## Thymocyte selection-associated high mobility group box protein TOX (TOX) in Homo sapiens

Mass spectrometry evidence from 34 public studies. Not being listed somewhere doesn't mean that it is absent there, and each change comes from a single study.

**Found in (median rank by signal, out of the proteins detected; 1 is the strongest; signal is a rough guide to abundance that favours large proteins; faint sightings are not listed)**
thymus [no. 1700 of 3100 (1 study)]
MOLT-4 cells [no. 3000 of 6100 (1 study)]
Jurkat cells [no. 3100 of 6500 (13 studies, middle half 2400 to 4000)]
MAST109 cells [no. 3900 of 8700 (1 study)]
HFFF-TERT fibroblasts (Homo sapiens with human cytomegalovirus) [no. 3200 of 5800 (1 study)]
KG-1 cells [no. 3300 of 6000 (1 study)]
Mast97 cells [no. 4300 of 8700 (1 study)]
lymphoma cell lines [no. 4500 of 9100 (1 study)]
SH-SY5Y cells [no. 4500 of 8700 (3 studies, 4000 to 4700)]
KG-1a cells [no. 3700 of 6000 (1 study)]
T-ALL cells [no. 4400 of 7500 (1 study)]
KCNR cells [no. 5100 of 8700 (1 study)]
OCI-Ly1 cells [no. 5100 of 7900 (1 study)]
KBM-7 cells [no. 5300 of 7500 (1 study)]
IMR-90 cells [no. 5800 of 8800 (1 study)]

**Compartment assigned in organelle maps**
nucleus [NCI-H2009 cells]

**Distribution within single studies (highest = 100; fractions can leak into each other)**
HCC1937 cells 100, HCC1599 cells 52, MDA-MB-231 cells 48, MDA-MB-453 cells 29, down to HCC2157 cells 21
MOLT-3 cells 100, MOLT-4 cells 84, PF-382 cells 83, COG-LL-332h cells 77, down to SEM cells 9
Jurkat cells 100, LPS141 cells 11

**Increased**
primary B cells isolated from human peripheral blood and cultured | EBV infection (14 days) vs uninfected | 2.3-fold (n=3)
primary B cells isolated from human peripheral blood and cultured | EBV infection (28 days) vs uninfected | 4.5-fold (n=3)
human Jurkat T cells | activation for 18 h vs unstimulated | 1.7-fold (n=3)
early-stage non-small cell lung cancer tumours | large cell neuroendocrine carcinoma vs adenocarcinoma | 1.6-fold (n=10)
human SK-N-BE2 neuroblastoma cells expressing Cas9 | MPP8 knockout vs non-targeting control | quantified only in MPP8 knockout (n=3)

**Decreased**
human NCI-H660 cells | compound T (48 h) vs DMSO | 1.7-fold (n=3)
human SH-SY5Y neuroblastoma cells | differentiation for 10 days vs undifferentiated, wild type | 2.8-fold (n=3)
human U251 glioblastoma cells under continuous temozolomide treatment | temozolomide for 6 days vs untreated | 1.7-fold (n=5)

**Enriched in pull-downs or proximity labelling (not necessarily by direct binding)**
ChIP pull-downs of crosslinked chromatin from human Jurkat cells | MYB ChIP vs IgG ChIP, both DMSO-treated | quantified only in DMSO MYB (n=4)